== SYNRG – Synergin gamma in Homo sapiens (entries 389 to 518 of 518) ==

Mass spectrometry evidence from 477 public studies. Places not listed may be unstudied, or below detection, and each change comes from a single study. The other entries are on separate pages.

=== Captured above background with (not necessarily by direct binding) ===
* streptavidin pull-downs of biotinylated proteins from human HEK293 Flp-In T-REx cells expressing FLAG-TurboID constructs | RNPS1 RRM-TurboID vs NLS-TurboID control | 8.7-fold (n=4)
* streptavidin pull-downs of biotinylated proteins from human Flp-In T-REx HEK293 cells | TurboID-SCAPER pull-down vs untagged cells, both with combretastatin A4 | 3-fold (n=2)
* streptavidin pull-downs of biotinylated proteins from human HEK293 cells expressing split-TurboID constructs | RAB5C-SAMM50 split-TurboID vs SAMM50 C-terminal half alone, steady state | quantified only in RAB5C-SAMM50 split (n=3)
* streptavidin pull-downs of biotinylated proteins from human HEK293 DPP9 knockout Flp-In T-REx cells | HA-miniTurboID-DPP9 pull-down vs DPP9 knockout cells without bait | quantified only in mTB-DPP9 bait (n=3)
* streptavidin pull-downs from human HEK293T cells | miniTurbo-CSNK1G1 (30 min biotin) vs miniTurbo-V5 alone (60 min biotin) | 18-fold (n=3)
* streptavidin pull-downs from human HEK293T cells | miniTurbo-CSNK1G3 (30 min biotin) vs miniTurbo-V5 alone (60 min biotin) | 11-fold (n=3)
* streptavidin pull-downs of biotinylated proteins from human HEK-293T cells transduced with lentiviral constructs | TurboID::SQSTM1 pull-down vs TurboID alone | 75-fold (n=4)
* streptavidin pull-downs of biotinylated proteins from human HEK293T cells | split TurboID tau repeat domain proximity labeling vs mock transfection | quantified only in split TurboID TauRD (n=6)
* streptavidin pull-downs of biotinylated proteins from human Jurkat T cells | Kv1.3-TurboID fusion pull-down vs non-TurboID control pull-down | quantified only in Kv1.3-TurboID (n=3)
* streptavidin pull-downs of biotin-labelled proteins from MALT1-knockout Jurkat cells reconstituted with UltraID constructs | UltraID-MALT1 wild type vs UltraID-P2A-MALT1 control | 5.4-fold (n=3)
* RIME pull-downs from human LNCaP prostate cancer cells | ARNTL pull-down vs IgG, cells in FBS | quantified only in ARNTL FBS (n=4)
* RIME pull-downs from human LNCaP prostate cancer cells | ARNTL pull-down vs IgG, cells treated with enzalutamide for 48 h | quantified only in ARNTL enzalutamide (n=4)
* streptavidin pull-downs of biotinylated proteins from human MRC-5/hTERT lung fibroblasts expressing TurboID fusions | IFNAR1-TurboID vs Lyn11-GFP-TurboID, no IFN-α2 | 2.9-fold (n=2)
* streptavidin pull-downs of biotinylated proteins from human MRC-5/hTERT lung fibroblasts expressing TurboID fusions | IFNAR1-TurboID vs Lyn11-GFP-TurboID, both with IFN-α2 for 20 min | 2.5-fold (n=3)
* streptavidin pull-downs of biotinylated proteins from human MRC-5/hTERT lung fibroblasts expressing TurboID fusions | IFNAR1-TurboID vs Lyn11-GFP-TurboID, both with IFN-α2 for 60 min | 3.8-fold (n=3)
* streptavidin pull-downs of biotinylated proteins from human MRC-5/hTERT lung fibroblasts expressing TurboID fusions | IFNAR2-TurboID vs Lyn11-GFP-TurboID, no IFN-α2 | 3.2-fold (n=3)
* streptavidin pull-downs from human NB4 promyelocytic leukemia cells differentiated with ATRA for 7 days | BirA-KINDLIN3 vs wild type, both with biotin | quantified only in BirA-KINDLIN3 + biotin (n=3)
* streptavidin pull-downs of biotinylated proteins from human RPE1 cells stably expressing mCherry-p62 | miniTurbo-mCherry-p62 proximity labelling vs mCherry-p62 without miniTurbo | 2.9-fold (n=4)
* streptavidin pull-downs from human RPMI8226 cells expressing TurboID-CSN5 | TurboID-CSN5 with biotin vs without biotin | 12-fold (n=3)
* streptavidin pull-downs of biotinylated proteins from human U87-MG cells expressing doxycycline-induced MX2 constructs with TurboID | MX2-TurboID fusion vs TurboID released from MX2 (T2A control), no interferon | 2.5-fold (n=4)
* streptavidin pull-downs of biotinylated proteins from human U87-MG cells expressing doxycycline-induced MX2 constructs with TurboID | MX2-TurboID fusion vs TurboID released from MX2 (T2A control), both infected with HSV-1 | 3-fold (n=4)
* streptavidin pull-downs of biotinylated proteins from human WM164 melanoma cells expressing TurboID | TurboID-MAFG proximity labeling vs TurboID-NLS control | 6.3-fold (n=3)

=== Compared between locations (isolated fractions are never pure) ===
* Homo sapiens CD4+ T cells | nucleus vs cytosol, resting cells | 5-fold lower (n=3)
* Homo sapiens CD4+ T cells | membrane/organelle fraction vs cytosol, resting cells | 1.8-fold lower (n=3)
* human HEK293T cells expressing cleavable epitope-tagged REEP5 | microsomes vs cell lysate | 2-fold lower (n=3)
* Homo sapiens | HT-29 cells vs iPSCs | 1.6-fold higher (n=3)
* human neural stem cells | nucleus vs whole cell input | 3.3-fold lower (n=4)
* human neural stem cells | nucleus vs cytosol | 4.3-fold lower (n=4)
* Homo sapiens | hSYN1::dTomato+ neurons vs SOX2::EGFP+ progenitors at day 40 | 1.5-fold higher (n=3)
* Homo sapiens | hSYN1::dTomato+ neurons vs SOX2::EGFP+ progenitors at day 60 | 1.7-fold higher (n=3)
* Homo sapiens | hSYN1::dTomato+ neurons vs SOX2::EGFP+ progenitors at day 90 | 1.5-fold higher (n=3)
* Homo sapiens | hSYN1::dTomato+ neurons vs SOX2::EGFP+ progenitors at day 120 | 1.5-fold higher (n=3)
* Homo sapiens skeletal muscle | type II vs type I fibers, before training | 2.3-fold higher (n=12)
* Homo sapiens skeletal muscle | type II vs type I fibers, before training | 1.9-fold higher (n=12)

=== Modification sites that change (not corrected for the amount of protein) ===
* K1197 acetylation (Q9UMZ2): human HAP1 cells | HDAC3 knockout with catalytically inactive HDAC3 vs wild type | 1.5-fold lower (n=3)
* K513 acetylation (Q9UMZ2): human JJN3 multiple myeloma cells | KANSL2 knockout vs wild type | 1.3-fold higher (n=4)
* K744 acetylation (Q9UMZ2): human JJN3 multiple myeloma cells | KANSL2 knockout vs wild type | 1.4-fold higher (n=4)
* S1006 phosphorylation (Q9UMZ2): human BL-2 Burkitt lymphoma cells | 30 min anti-IgM stimulation vs unstimulated, both with DMSO solvent | 2-fold higher (n=2)
* S1075 phosphorylation (Q9UMZ2): human 5637 bladder cancer cells | hypoxia and glucose deprivation vs normoxia and glucose-replete | 3.1-fold higher (n=3)
* S1075 phosphorylation (Q9UMZ2): human D425 medulloblastoma cells | Prostetin (250 nM, 1 h) vs DMSO, both stimulated with bFGF | 1.4-fold higher (n=3)
* S1075 phosphorylation (Q9UMZ2): human NCI-H358 lung cancer cells | MRTX1257 (24 h) vs DMSO | 1.4-fold lower (n=4)
* S1075 phosphorylation (Q9UMZ2): human HMEC-1 microvascular endothelial cells | cardiac progenitor cell EVs (30 min) vs PBS | 1.7-fold higher (n=3)
* S1075 phosphorylation (Q9UMZ2): human Jurkat T cells | activation for 6 h vs unstimulated | 2-fold lower (n=3)
* S1075 phosphorylation (Q9UMZ2): human OVCAR5 ovarian cancer cells | cisplatin for 24 h vs untreated, V5 control cells | 1.9-fold lower (n=4)
* S1075 phosphorylation (Q9UMZ2): human OVCAR5 ovarian cancer cells | cisplatin for 24 h vs untreated, V5-CT45 cells | 2.3-fold lower (n=4)
* S1075 phosphorylation (Q9UMZ2): human PANC-1 pancreatic carcinoma cells | vvDD-IL2 vaccinia virus infection vs mock | 1.5-fold higher (n=4)
* S1075 phosphorylation (Q9UMZ2): human retinal pigment epithelial cells | USP7 inhibitor (4 h) vs untreated | 1.3-fold lower (n=2)
* S1075 phosphorylation (Q9UMZ2): human RPE1 epithelial cells | DYRK1B-SFB overexpression (doxycycline, 36 h) vs DYRK1B control line | 1.4-fold higher (n=2)
* S1075 phosphorylation (Q9UMZ2): differentiated human SGBS adipocytes at day 12 | 2 µM rosiglitazone vs solvent control | 1.5-fold lower (n=4)
* S1075 phosphorylation (Q9UMZ2): human pluripotent stem cells differentiating into cerebral organoids | 8 days vs 0 min of differentiation | 1.4-fold higher (n=4)
* S1075 phosphorylation (Q9UMZ2): human SW-480 colorectal adenocarcinoma cells | LB-100 (4 µM, 12 h) vs untreated | 1.6-fold higher (n=4)
* S1082 phosphorylation (Q9UMZ2): human RPE1 epithelial cells | DYRK1B-SFB overexpression (doxycycline, 36 h) vs DYRK1B control line | 1.4-fold higher (n=2)
* S1085 phosphorylation (Q9UMZ2): human BL-2 Burkitt lymphoma cells | 30 min anti-IgM stimulation vs unstimulated, both with DMSO solvent | 1.4-fold lower (n=2)
* S1085 phosphorylation (Q9UMZ2): human DLD-1 cells | 10% serum (10 min) vs untreated | 160-fold lower (n=4)
* S1085 phosphorylation (Q9UMZ2): human OE19 oesophageal adenocarcinoma cells | lapatinib (24 h) vs DMSO | 3.5-fold lower (n=3)
* S1085 phosphorylation (Q9UMZ2): human RPE1 epithelial cells | DYRK1B-SFB overexpression (doxycycline, 36 h) vs DYRK1B control line | 4.5-fold higher (n=2)
* S1087 phosphorylation (Q9UMZ2): human HaCaT cells | 10% serum (10 min) vs untreated | 300-fold lower (n=4)
* S1087 phosphorylation (Q9UMZ2): human RPE1 epithelial cells | DYRK1B-SFB overexpression (doxycycline, 36 h) vs DYRK1B control line | 7.9-fold higher (n=2)
* S223 phosphorylation (Q9UMZ2): human OVCAR5 ovarian cancer cells | cisplatin for 24 h vs untreated, V5-CT45 cells | quantified only in CT45 cisplatin 24h (n=4)
* S467 phosphorylation (Q9UMZ2): human cardiac myocytes (HCM) in culture | 10% serum (10 min) vs untreated | 8.5-fold lower (n=4)
* S467 phosphorylation (Q9UMZ2): human MIA PaCa-2 cells | 10% serum (10 min) vs untreated | 54-fold higher (n=4)
* S469 phosphorylation (Q9UMZ2): human retinal pigment epithelial cells | okadaic acid vs untreated | 1.9-fold lower (n=3)
* S473 phosphorylation (Q9UMZ2): washed blood platelets from healthy adult volunteers | CRP-XL (10 µg/ml, 5 min) vs resting | 2.7-fold higher (n=5)
* S473 phosphorylation (Q9UMZ2): human OVCAR5 ovarian cancer cells | cisplatin for 24 h vs untreated, V5 control cells | 3-fold lower (n=4)
* S473 phosphorylation (Q9UMZ2): human OVCAR5 ovarian cancer cells | cisplatin for 24 h vs untreated, V5-CT45 cells | 2.4-fold lower (n=4)
* S473 phosphorylation (Q9UMZ2): human retinal pigment epithelial cells | USP7 inhibitor (2 h) vs untreated | 1.6-fold lower (n=3)
* S473 phosphorylation (Q9UMZ2): human retinal pigment epithelial cells | USP7 inhibitor (4 h) vs untreated | 1.4-fold lower (n=2)
* S473 phosphorylation (Q9UMZ2): human RPE1 epithelial cells | DYRK1B-SFB overexpression (doxycycline, 36 h) vs DYRK1B control line | 1.7-fold lower (n=2)
* S473 phosphorylation (Q9UMZ2): human RPE-1 retinal pigment epithelial cells | DYRK1A(WT)-SFB overexpression vs parental | 1.4-fold lower (n=4)
* S473 phosphorylation (Q9UMZ2): human SW837 colorectal cancer cells | MRTX1257 (24 h) vs DMSO | 1.5-fold lower (n=4)
* S473 phosphorylation (Q9UMZ2): human SW837 colorectal cancer cells | MRTX1257 (72 h) vs DMSO | 2.1-fold lower (n=4)
* S557 phosphorylation (Q9UMZ2): human retinal pigment epithelial cells | USP7 inhibitor (2 h) vs untreated | 1.6-fold lower (n=3)
* S557 phosphorylation (Q9UMZ2): human retinal pigment epithelial cells | okadaic acid vs untreated | 3-fold higher (n=3)
* S580 phosphorylation (Q9UMZ2): human BL-2 Burkitt lymphoma cells | 30 min anti-IgM stimulation vs unstimulated, both with DMSO solvent | 2.4-fold higher (n=2)
* S580 phosphorylation (Q9UMZ2): human NCI-H358 lung cancer cells | MRTX1257 (24 h) vs DMSO | 1.9-fold lower (n=4)
* S580 phosphorylation (Q9UMZ2): human HaCaT cells | 10% serum (10 min) vs untreated | 1.7-fold higher (n=4)
* S580 phosphorylation (Q9UMZ2): human skin-derived mast cells cultured from skin | SCF (30 min) vs untreated | quantified only in SCF 30 min (n=3)
* S580 phosphorylation (Q9UMZ2): human skin-derived mast cells cultured from foreskin tissue | SCF (30 min) vs untreated | quantified only in SCF 30 min (n=3)
* S580 phosphorylation (Q9UMZ2): human pluripotent stem cells differentiating into cerebral organoids | 8 days vs 0 min of differentiation | 1.4-fold higher (n=4)
* S580 phosphorylation (Q9UMZ2): human SW-480 colorectal adenocarcinoma cells | LB-100 (4 µM, 12 h) vs untreated | 2.2-fold higher (n=4)
* S580 phosphorylation (Q9UMZ2): human SW837 colorectal cancer cells | MRTX1257 (24 h) vs DMSO | 1.3-fold lower (n=4)
* S720 phosphorylation (Q9UMZ2): human BL-2 Burkitt lymphoma cells | 30 min anti-IgM stimulation vs unstimulated, both with DMSO solvent | 1.3-fold higher (n=2)
* S752 phosphorylation (Q9UMZ2): human NCI-H358 lung cancer cells | MRTX1257 (72 h) vs DMSO | 1.3-fold lower (n=4)
* S752 phosphorylation (Q9UMZ2): human HaCaT cells | 10% serum (10 min) vs untreated | 1.8-fold higher (n=4)
* S752 phosphorylation (Q9UMZ2): human OVCAR5 ovarian cancer cells | cisplatin for 24 h vs untreated, V5 control cells | 2.4-fold lower (n=4)
* S752 phosphorylation (Q9UMZ2): human OVCAR5 ovarian cancer cells | cisplatin for 24 h vs untreated, V5-CT45 cells | 4-fold lower (n=4)
* S752 phosphorylation (Q9UMZ2): human retinal pigment epithelial cells | okadaic acid vs untreated | 1.6-fold lower (n=3)
* S752 phosphorylation (Q9UMZ2): human skin-derived mast cells cultured from skin | SCF (8 min) vs untreated | 3.8-fold higher (n=3)
* S752 phosphorylation (Q9UMZ2): human skin-derived mast cells cultured from skin | SCF (30 min) vs untreated | 3.5-fold higher (n=3)
* S752 phosphorylation (Q9UMZ2): human skin-derived mast cells cultured from foreskin tissue | SCF (8 min) vs untreated | 3.8-fold higher (n=3)
* S752 phosphorylation (Q9UMZ2): human skin-derived mast cells cultured from foreskin tissue | SCF (30 min) vs untreated | 3.5-fold higher (n=3)
* S752 phosphorylation (Q9UMZ2): human pluripotent stem cells differentiating into cerebral organoids | 4 days vs 0 min of differentiation | 1.8-fold higher (n=4)
* S752 phosphorylation (Q9UMZ2): human pluripotent stem cells differentiating into cerebral organoids | 8 days vs 0 min of differentiation | 1.4-fold higher (n=4)
* S752 phosphorylation (Q9UMZ2): human WTC11 induced pluripotent stem cells in pluripotency medium | hypertonic shock for 5 min vs untreated control | 2.5-fold higher (n=4)
* S756 phosphorylation (Q9UMZ2): human retinal pigment epithelial cells | okadaic acid vs untreated | 1.8-fold lower (n=3)
* S756 phosphorylation (Q9UMZ2): human pluripotent stem cells differentiating into cerebral organoids | 4 days vs 0 min of differentiation | 1.8-fold higher (n=4)
* S756 phosphorylation (Q9UMZ2): human pluripotent stem cells differentiating into cerebral organoids | 8 days vs 0 min of differentiation | 1.5-fold higher (n=4)
* S786 phosphorylation (Q9UMZ2): human BL-2 Burkitt lymphoma cells | 30 min anti-IgM stimulation vs unstimulated, both with DMSO solvent | 1.5-fold higher (n=2)
* S789 phosphorylation (Q9UMZ2): human BL-2 Burkitt lymphoma cells | 30 min anti-IgM stimulation vs unstimulated, both with DMSO solvent | 1.4-fold higher (n=2)
* S809 phosphorylation (Q9UMZ2): human BL-2 Burkitt lymphoma cells | 30 min anti-IgM stimulation vs unstimulated, both with DMSO solvent | 1.4-fold lower (n=2)
* S809 phosphorylation (Q9UMZ2): human PANC-1 pancreatic carcinoma cells | vvDD-IL2 vaccinia virus infection vs mock | 1.5-fold lower (n=4)
* S812 phosphorylation (Q9UMZ2): human BL-2 Burkitt lymphoma cells | 30 min anti-IgM stimulation vs unstimulated, both with DMSO solvent | 1.5-fold lower (n=2)
* S812 phosphorylation (Q9UMZ2): human OVCAR5 ovarian cancer cells | cisplatin for 24 h vs untreated, V5 control cells | 1.6-fold lower (n=4)
* S812 phosphorylation (Q9UMZ2): human OVCAR5 ovarian cancer cells | cisplatin for 24 h vs untreated, V5-CT45 cells | 2.1-fold lower (n=4)
* S812 phosphorylation (Q9UMZ2): human pluripotent stem cells differentiating into cerebral organoids | 4 days vs 0 min of differentiation | 1.5-fold higher (n=4)
* S812 phosphorylation (Q9UMZ2): human SW837 colorectal cancer cells | MRTX1257 (72 h) vs DMSO | 1.3-fold lower (n=4)
* S833 phosphorylation (Q9UMZ2): human pluripotent stem cells differentiating into cerebral organoids | 4 days vs 0 min of differentiation | 1.5-fold higher (n=4)
* S852 phosphorylation (Q9UMZ2): human OVCAR5 ovarian cancer cells | cisplatin for 24 h vs untreated, V5-CT45 cells | 1.5-fold lower (n=4)
* S919 phosphorylation (Q9UMZ2): human HaCaT cells | 10% serum (10 min) vs untreated | 1.7-fold lower (n=4)
* S919 phosphorylation (Q9UMZ2): human HCT116 cells | Salmonella infection (2 h) vs uninfected | 1.9-fold lower (n=3)
* S919 phosphorylation (Q9UMZ2): human OVCAR5 ovarian cancer cells | cisplatin for 24 h vs untreated, V5 control cells | 2.2-fold lower (n=4)
* S932 phosphorylation (Q9UMZ2): washed blood platelets from healthy adult volunteers | CRP-XL (10 µg/ml, 5 min) vs resting | 1.4-fold lower (n=5)
* S935 phosphorylation (Q9UMZ2): human BL-2 Burkitt lymphoma cells | 30 min anti-IgM stimulation vs unstimulated, both with DMSO solvent | 1.3-fold lower (n=2)
* S935 phosphorylation (Q9UMZ2): washed blood platelets from healthy adult volunteers | CRP-XL (10 µg/ml, 5 min) vs resting | 1.4-fold lower (n=5)
* S935 phosphorylation (Q9UMZ2): human HaCaT cells | 10% serum (10 min) vs untreated | 1.8-fold lower (n=4)
* S935 phosphorylation (Q9UMZ2): human retinal pigment epithelial cells | okadaic acid vs untreated | 2.7-fold higher (n=3)
* S935 phosphorylation (Q9UMZ2): human SW-480 colorectal adenocarcinoma cells | LB-100 (4 µM, 12 h) vs untreated | 1.5-fold lower (n=4)
* S936 phosphorylation (Q9UMZ2): human BL-2 Burkitt lymphoma cells | 30 min anti-IgM stimulation vs unstimulated, both with DMSO solvent | 1.4-fold lower (n=2)
* S936 phosphorylation (Q9UMZ2): human NCI-H358 lung cancer cells | MRTX1257 (24 h) vs DMSO | 1.4-fold higher (n=4)
* T1100 phosphorylation (Q9UMZ2): human Jurkat T cells | activation for 15 min vs unstimulated | 2.2-fold lower (n=3)
* T1100 phosphorylation (Q9UMZ2): human Jurkat T cells | activation for 6 h vs unstimulated | 4.4-fold lower (n=3)
* T1100 phosphorylation (Q9UMZ2): human PANC-1 pancreatic carcinoma cells | vvDD-IL2 vaccinia virus infection vs mock | 1.5-fold higher (n=4)
* T1100 phosphorylation (Q9UMZ2): human retinal pigment epithelial cells | USP7 inhibitor (2 h) vs untreated | 1.6-fold higher (n=3)
* T1100 phosphorylation (Q9UMZ2): human retinal pigment epithelial cells | USP7 inhibitor (4 h) vs untreated | 1.7-fold higher (n=2)
* T1100 phosphorylation (Q9UMZ2): human retinal pigment epithelial cells | okadaic acid vs untreated | 3.9-fold higher (n=3)
* T1100 phosphorylation (Q9UMZ2): human SW-480 colorectal adenocarcinoma cells | LB-100 (4 µM, 12 h) vs untreated | 2-fold higher (n=4)
* T940 phosphorylation (Q9UMZ2): human BL-2 Burkitt lymphoma cells | 30 min anti-IgM stimulation vs unstimulated, both with DMSO solvent | 1.3-fold lower (n=2)
* T942 phosphorylation (Q9UMZ2): washed blood platelets from healthy adult volunteers | CRP-XL (10 µg/ml, 5 min) vs resting | 1.4-fold lower (n=5)
* Y514 tyrosine phosphorylation (Q9UMZ2): human TMD8 B-cell lymphoma cells expressing analog-sensitive CSK-T266G | 3-IB-PP1 (15 min) vs DMSO | 2-fold higher (n=2)
* Y980 phosphorylation (Q9UMZ2): human BL-2 Burkitt lymphoma cells | 30 min anti-IgM stimulation vs unstimulated, both with DMSO solvent | 3.7-fold higher (n=2)